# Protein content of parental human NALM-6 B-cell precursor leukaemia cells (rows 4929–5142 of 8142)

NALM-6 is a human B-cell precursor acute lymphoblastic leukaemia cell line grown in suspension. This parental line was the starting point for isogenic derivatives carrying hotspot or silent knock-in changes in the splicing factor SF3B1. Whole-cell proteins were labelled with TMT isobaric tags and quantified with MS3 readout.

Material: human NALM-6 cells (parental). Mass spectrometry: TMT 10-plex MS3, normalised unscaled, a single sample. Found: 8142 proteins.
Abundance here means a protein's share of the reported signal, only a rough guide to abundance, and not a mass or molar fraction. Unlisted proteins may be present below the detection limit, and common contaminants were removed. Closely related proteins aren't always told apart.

Rank,Gene,Protein,Abundance (ppm)
4929,PRR14L,Protein PRR14L,34
4930,WDSUB1,"WD repeat, SAM and U-box domain-containing protein 1",34
4931,NUDT15,Nucleotide triphosphate diphosphatase NUDT15,34
4932,TOMM5,Mitochondrial import receptor subunit TOM5 homolog,34
4933,USP20,Ubiquitin carboxyl-terminal hydrolase 20,34
4934,ZNF768,Zinc finger protein 768,34
4935,MINPP1,Multiple inositol polyphosphate phosphatase 1,34
4936,KMT2E,Inactive histone-lysine N-methyltransferase 2E,34
4937,POGK,Pogo transposable element with KRAB domain,34
4938,TEC,Tyrosine-protein kinase Tec,34
4939,PHKA2,"Phosphorylase b kinase regulatory subunit alpha, liver isoform",34
4940,TWNK,Twinkle mtDNA helicase,34
4941,SPCS1,Signal peptidase complex subunit 1,34
4942,MLYCD,"Malonyl-CoA decarboxylase, mitochondrial",34
4943,LNX1,E3 ubiquitin-protein ligase LNX,34
4944,RPS6KB2,Ribosomal protein S6 kinase beta-2,34
4945,BRCA2,Breast cancer type 2 susceptibility protein,34
4946,CCDC117,Coiled-coil domain-containing protein 117,34
4947,WDTC1,WD and tetratricopeptide repeats protein 1,34
4948,MRPS21,Small ribosomal subunit protein bS21m,34
4949,PRKCQ,Protein kinase C theta type,34
4950,MRPL4,Large ribosomal subunit protein uL4m,34
4951,SLC25A21,Mitochondrial 2-oxodicarboxylate carrier,34
4952,PLD1,Phospholipase D1,34
4953,FCHO2,F-BAR domain only protein 2,33
4954,RING1,E3 ubiquitin-protein ligase RING1,33
4955,MOCS3,Adenylyltransferase and sulfurtransferase MOCS3,33
4956,CDC25C,M-phase inducer phosphatase 3,33
4957,CLEC11A,C-type lectin domain family 11 member A,33
4958,TIMM8B,Mitochondrial import inner membrane translocase subunit Tim8 B,33
4959,USP38,Ubiquitin carboxyl-terminal hydrolase 38,33
4960,ATG2A,Autophagy-related protein 2 homolog A,33
4961,KHK,Ketohexokinase,33
4962,COQ7,"NADPH-dependent 3-demethoxyubiquinone 3-hydroxylase, mitochondrial",33
4963,RETSAT,"All-trans-retinol 13,14-reductase",33
4964,EIF2AK3,Eukaryotic translation initiation factor 2-alpha kinase 3,33
4965,FAM117A,Protein FAM117A,33
4966,EMC7,Endoplasmic reticulum membrane protein complex subunit 7,33
4967,ALKBH8,tRNA (carboxymethyluridine(34)-5-O)-methyltransferase ALKBH8,33
4968,NAA30,N-alpha-acetyltransferase 30,33
4969,CANT1,Soluble calcium-activated nucleotidase 1,33
4970,COX7B,"Cytochrome c oxidase subunit 7B, mitochondrial",33
4971,TXNIP,Thioredoxin-interacting protein,33
4972,ERCC1,DNA excision repair protein ERCC-1,33
4973,DTNBP1,Dysbindin,33
4974,RBL1,Retinoblastoma-like protein 1,33
4975,NFKBIE,NF-kappa-B inhibitor epsilon,33
4976,DPH1,2-(3-amino-3-carboxypropyl)histidine synthase subunit 1,33
4977,JARID2,Protein Jumonji,33
4978,KBTBD2,Kelch repeat and BTB domain-containing protein 2,33
4979,C1orf112,chromosome 1 open reading frame 112,33
4980,CERS6,Ceramide synthase 6,33
4981,LIPE,Hormone-sensitive lipase,33
4982,MRS2,"Magnesium transporter MRS2 homolog, mitochondrial",33
4983,DDHD1,Phospholipase DDHD1,33
4984,ECHDC1,Ethylmalonyl-CoA decarboxylase,33
4985,HSD17B7,3-keto-steroid reductase/17-beta-hydroxysteroid dehydrogenase 7,33
4986,AHDC1,Transcription factor Gibbin,33
4987,CLEC14A,C-type lectin domain family 14 member A,33
4988,GDPD1,Lysophospholipase D GDPD1,33
4989,SLC19A1,Reduced folate transporter,33
4990,DDA1,DET1- and DDB1-associated protein 1,33
4991,MED6,Mediator of RNA polymerase II transcription subunit 6,33
4992,CD63,CD63 antigen,33
4993,SLC9A3R2,SLC9A3 regulator 2,33
4994,MELK,Maternal embryonic leucine zipper kinase,33
4995,PLEKHF2,Pleckstrin homology domain-containing family F member 2,33
4996,TXNL4B,Thioredoxin-like protein 4B,33
4997,BSPRY,B box and SPRY domain-containing protein,33
4998,MGAT2,"Alpha-1,6-mannosyl-glycoprotein 2-beta-N-acetylglucosaminyltransferase",33
4999,STX16-NPEPL1,STX16-NPEPL1 readthrough (NMD candidate),33
5000,STYX,Serine/threonine/tyrosine-interacting protein,33
5001,GRN,Progranulin,33
5002,SNX15,Sorting nexin-15,33
5003,GPN3,GPN-loop GTPase 3,33
5004,MTERF3,"Transcription termination factor 3, mitochondrial",33
5005,FHL3,Four and a half LIM domains protein 3,33
5006,PDRG1,p53 and DNA damage-regulated protein 1,33
5007,COQ8B,"Atypical kinase COQ8B, mitochondrial",33
5008,RBFOX2,RNA binding protein fox-1 homolog 2,33
5009,IGSF8,Immunoglobulin superfamily member 8,33
5010,FADD,FAS-associated death domain protein,32
5011,TNRC6A,Trinucleotide repeat-containing gene 6A protein,32
5012,ZMYM1,Zinc finger MYM-type protein 1,32
5013,POFUT2,GDP-fucose protein O-fucosyltransferase 2,32
5014,NDUFA3,NADH dehydrogenase [ubiquinone] 1 alpha subcomplex subunit 3,32
5015,TCEAL1,Transcription elongation factor A protein-like 1,32
5016,MIER3,Mesoderm induction early response protein 3,32
5017,GRAMD1A,Protein Aster-A,32
5018,ZBTB17,Zinc finger and BTB domain-containing protein 17,32
5019,ATRIP,ATR-interacting protein,32
5020,RAB33B,Ras-related protein Rab-33B,32
5021,MT-ATP8,ATP synthase F(0) complex subunit 8,32
5022,RCC1L,RCC1-like G exchanging factor-like protein,32
5023,UBXN6,UBX domain-containing protein 6,32
5024,ERICH1,Glutamate-rich protein 1,32
5025,CCDC186,Coiled-coil domain-containing protein 186,32
5026,ISG15,Ubiquitin-like protein ISG15,32
5027,PFKFB4,"6-phosphofructo-2-kinase/fructose-2,6-bisphosphatase 4",32
5028,MAST3,Microtubule-associated serine/threonine-protein kinase 3,32
5029,MICALL2,MICAL-like protein 2,32
5030,EXOG,"Nuclease EXOG, mitochondrial",32
5031,STK11,Serine/threonine-protein kinase STK11,32
5032,SPDL1,Protein Spindly,32
5033,ME1,NADP-dependent malic enzyme,32
5034,UBL7,Ubiquitin-like protein 7,32
5035,MRPL16,Large ribosomal subunit protein uL16m,32
5036,SELENOH,Selenoprotein H,32
5037,STAMBPL1,AMSH-like protease,32
5038,WDR55,WD repeat-containing protein 55,32
5039,ZCCHC4,rRNA N(6)-adenosine-methyltransferase ZCCHC4,32
5040,LAMB1,Laminin subunit beta-1,32
5041,METTL26,Methyltransferase-like 26,32
5042,ZBTB14,Zinc finger and BTB domain-containing protein 14,32
5043,KLHL11,Kelch-like protein 11,32
5044,SCD,Stearoyl-CoA desaturase,32
5045,COX7A2L,"Cytochrome c oxidase subunit 7A2-like, mitochondrial",32
5046,KRIT1,Krev interaction trapped protein 1,32
5047,VEZF1,Vascular endothelial zinc finger 1,32
5048,ARHGAP10,Rho GTPase-activating protein 10,32
5049,POGLUT1,Protein O-glucosyltransferase 1,32
5050,MT1F,Metallothionein-1F,32
5051,MAN1A1,"Mannosyl-oligosaccharide 1,2-alpha-mannosidase IA",32
5052,C16orf87,UPF0547 protein C16orf87,32
5053,NABP2,SOSS complex subunit B1,32
5054,NEK1,Serine/threonine-protein kinase Nek1,32
5055,RIC1,Guanine nucleotide exchange factor subunit RIC1,32
5056,CLMN,Calmin,32
5057,RNF168,E3 ubiquitin-protein ligase RNF168,32
5058,PCTP,Phosphatidylcholine transfer protein,32
5059,FANCE,Fanconi anemia group E protein,32
5060,BORCS5,BLOC-1-related complex subunit 5,32
5061,TMEM230,Transmembrane protein 230,32
5062,ZCCHC17,Zinc finger CCHC domain-containing protein 17,32
5063,ATP6AP2,Renin receptor,32
5064,DENND1A,DENN domain-containing protein 1A,32
5065,CLP1,Polyribonucleotide 5'-hydroxyl-kinase Clp1,31
5066,PPP3CC,Serine/threonine-protein phosphatase 2B catalytic subunit gamma isoform,31
5067,NFAT5,Nuclear factor of activated T-cells 5,31
5068,MINDY3,Ubiquitin carboxyl-terminal hydrolase MINDY-3,31
5069,SDF2L1,Stromal cell-derived factor 2-like protein 1,31
5070,RPP14,Ribonuclease P protein subunit p14,31
5071,TMED8,Protein TMED8,31
5072,LIAS,"Lipoyl synthase, mitochondrial",31
5073,MTERF4,"Transcription termination factor 4, mitochondrial",31
5074,HOOK2,Protein Hook homolog 2,31
5075,PTCD2,"Pentatricopeptide repeat-containing protein 2, mitochondrial",31
5076,SLC38A5,Sodium-coupled neutral amino acid transporter 5,31
5077,RAVER2,Ribonucleoprotein PTB-binding 2,31
5078,STON2,Stonin-2,31
5079,RAC2,Ras-related C3 botulinum toxin substrate 2,31
5080,NKAPD1,Uncharacterized protein NKAPD1,31
5081,PUS3,tRNA pseudouridine(38/39) synthase,31
5082,AGO3,Protein argonaute-3,31
5083,AC129492.3,,31
5084,NRBF2,Nuclear receptor-binding factor 2,31
5085,DDX11,ATP-dependent DNA helicase DDX11,31
5086,TRAF4,TNF receptor-associated factor 4,31
5087,SMIM12,Small integral membrane protein 12,31
5088,SNX29,Sorting nexin-29,31
5089,NFATC4,"Nuclear factor of activated T-cells, cytoplasmic 4",31
5090,MEF2C,Myocyte-specific enhancer factor 2C,31
5091,MAFG,Transcription factor MafG,31
5092,GEMIN8,Gem-associated protein 8,31
5093,IRAK1,Interleukin-1 receptor-associated kinase 1,31
5094,UBTD2,Ubiquitin domain-containing protein 2,31
5095,EBAG9,Receptor-binding cancer antigen expressed on SiSo cells,31
5096,CHST2,Carbohydrate sulfotransferase 2,31
5097,ZNF845,Zinc finger protein 845,31
5098,CFAP36,Cilia- and flagella-associated protein 36,31
5099,FCGR2A,Low affinity immunoglobulin gamma Fc region receptor II-a,31
5100,ZNF280D,Zinc finger protein 280D,31
5101,ESCO1,N-acetyltransferase ESCO1,31
5102,GNG2,Guanine nucleotide-binding protein G(I)/G(S)/G(O) subunit gamma-2,31
5103,ARL8A,ADP-ribosylation factor-like protein 8A,31
5104,TIMM17B,Mitochondrial import inner membrane translocase subunit Tim17-B,31
5105,MAP4K2,Mitogen-activated protein kinase kinase kinase kinase 2,31
5106,SSBP2,Single-stranded DNA-binding protein 2,31
5107,C4orf33,UPF0462 protein C4orf33,31
5108,CALCOCO1,Calcium-binding and coiled-coil domain-containing protein 1,31
5109,HAUS2,HAUS augmin-like complex subunit 2,31
5110,MIEF1,mitochondrial elongation factor 1,31
5111,VMA21,Vacuolar ATPase assembly integral membrane protein VMA21,31
5112,EXOSC5,Exosome complex component RRP46,31
5113,TUBGCP5,Gamma-tubulin complex component 5,31
5114,FDX1,"Adrenodoxin, mitochondrial",31
5115,OCRL,Inositol polyphosphate 5-phosphatase OCRL,31
5116,PHKG2,"Phosphorylase b kinase gamma catalytic chain, liver/testis isoform",31
5117,BET1,BET1 homolog,31
5118,KIF18A,Kinesin-like protein KIF18A,31
5119,CHM,Rab proteins geranylgeranyltransferase component A 1,31
5120,LIN28B,Protein lin-28 homolog B,31
5121,MED13L,Mediator of RNA polymerase II transcription subunit 13-like,31
5122,NOL12,Nucleolar protein 12,31
5123,NECTIN2,Nectin-2,31
5124,XYLB,Xylulose kinase,31
5125,DCAF6,DDB1- and CUL4-associated factor 6,31
5126,GATAD1,GATA zinc finger domain-containing protein 1,31
5127,ZNF146,Zinc finger protein OZF,30
5128,SGPP1,Sphingosine-1-phosphate phosphatase 1,30
5129,ALG6,"Dolichyl pyrophosphate Man9GlcNAc2 alpha-1,3-glucosyltransferase",30
5130,RABL2B,Rab-like protein 2B,30
5131,ZCCHC7,Zinc finger CCHC domain-containing protein 7,30
5132,BCL9L,B-cell CLL/lymphoma 9-like protein,30
5133,ANKRD52,Serine/threonine-protein phosphatase 6 regulatory ankyrin repeat subunit C,30
5134,RYBP,RING1 and YY1-binding protein,30
5135,COA1,Cytochrome c oxidase assembly factor 1 homolog,30
5136,MILR1,Allergin-1,30
5137,AAGAB,Alpha- and gamma-adaptin-binding protein p34,30
5138,NFYB,Nuclear transcription factor Y subunit beta,30
5139,MED10,Mediator of RNA polymerase II transcription subunit 10,30
5140,FBXO38,F-box only protein 38,30
5141,SREBF2,Sterol regulatory element-binding protein 2,30
5142,EHHADH,Peroxisomal bifunctional enzyme,30